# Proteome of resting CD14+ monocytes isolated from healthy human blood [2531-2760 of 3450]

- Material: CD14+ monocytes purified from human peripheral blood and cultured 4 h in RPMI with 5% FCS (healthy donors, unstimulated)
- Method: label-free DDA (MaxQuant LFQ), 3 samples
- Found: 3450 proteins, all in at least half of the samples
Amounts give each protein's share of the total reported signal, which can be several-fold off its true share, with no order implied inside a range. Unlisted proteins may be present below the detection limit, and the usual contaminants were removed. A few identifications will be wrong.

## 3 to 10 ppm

- AASDHPPT
- ABHD16A
- ACOT1/ACOT2
- ACSS1
- ADNP
- AHCYL2
- AMPD3
- AP1G1
- AP2B1
- APOL2
- ARAF
- ARF6
- ARHGAP18
- ARHGAP26
- ASF1A/ASF1B
- ASL
- AUP1
- BACH1
- BAG5
- BCKDHA
- BOD1L1
- BRCC3
- BRD3
- CAB39
- CASP3
- CASP7
- CD46
- CD99L2
- CETN2
- CFDP1
- CIAPIN1
- CNOT3
- COIL
- COL1A1
- COL3A1
- COL6A1
- COMP
- COPS7B
- CPNE3
- CRYZ
- CSTF1
- CTBP2
- CYCS
- DCTN4
- DDX41
- DENND10/DENND10P1
- DHX16
- DIP2B
- DLG1
- DNAJC10
- DNAJC17
- DPP9
- DRG1
- DYNLT1
- EIF2AK2
- ELOA
- EMC10
- EMC2
- EMILIN2
- EP400
- EXOC8
- FAM136A
- FGFR1OP2
- FKBP8
- FN3KRP
- FRYL
- FYCO1
- GABPA
- GALK2
- GALNT2
- GATD1
- GDAP2
- GNL1
- GOSR1
- GRAMD4
- GSK3A
- GTF2E2
- GTF2F2
- GTF3C5
- HECTD3
- HSBP1
- IGF2BP2
- IGF2BP3/IGF2BP1
- IL18
- IL1RN
- ILKAP
- IRF3
- ITCH
- KDM1A
- KLF13
- KYAT3
- LEMD3
- LMF2
- LNPK
- LRCH3
- LRRC25
- LRRK2
- LSM12
- LYRM7
- MAGED2
- MICU1
- MMAB
- MORF4L1
- MOSPD2
- MRI1
- MRPL24
- MRPL47
- MRPL49
- MRPL50
- MRPS18B
- MRPS22
- MRPS5
- MRPS9
- MRRF
- MTIF3
- MYO1E
- NCAPH
- NCBP3
- NDRG3
- NDUFB5
- NDUFC2/NDUFC2-KCTD14
- NFS1
- NFYA
- NFYC
- NIPBL
- NIPSNAP1
- NOMO1
- NT5C
- NT5DC1
- NUDT16
- NUDT9
- OAS1
- ORMDL1/ORMDL2
- OS9
- PABPC4
- PBRM1
- PCCA
- PCM1
- PFKFB3
- PHF2
- PIGS
- PIH1D1
- PLA2G4A
- PMVK
- POLR1C
- POLR1G
- POLR2D
- POLR2E
- POLR2I
- PPP1R14B
- PPP2R5A
- PPP4C
- PREB
- PSMD13
- PSMF1
- PTPN23
- PTPRE
- PYURF
- QRICH1
- RABEP1
- RBBP6
- RBM47
- RBM4B
- RBM7
- RCOR1
- RFC1
- RFC3
- RGN
- RHEB
- RIN3
- RRP12
- RRS1
- RTCA
- RTF1
- RUNX1
- SAP130
- SCLY
- SCYL1
- SERF2
- SHMT1
- SIKE1
- SIRT2
- SLC25A12
- SLC27A1
- SLC35A4
- SMARCB1
- SMNDC1
- SNAPIN
- SNF8
- SRPK2
- STAT5B
- STAU1
- SUGP2
- SVIL
- SYTL1
- TAF10
- TBC1D10C
- TBC1D13
- TBCE
- TFCP2
- TFG
- TIA1
- TIAM1
- TIMM44
- TLE3
- TMCO1
- TMEM205
- TMEM30A
- TMX2
- TNFRSF8
- TRA2A
- TRAP1
- TRAPPC12
- TRIOBP
- TUBGCP2
- TXLNA
- UBE2L6
- USP19
- USP4
- VPS37B
- WDR91
- XAB2
- XPOT
- ZC3H11A
- ZC3H13
- ZDHHC5
- ZFP36
- ZFP91
- ZNF512
- ZNF787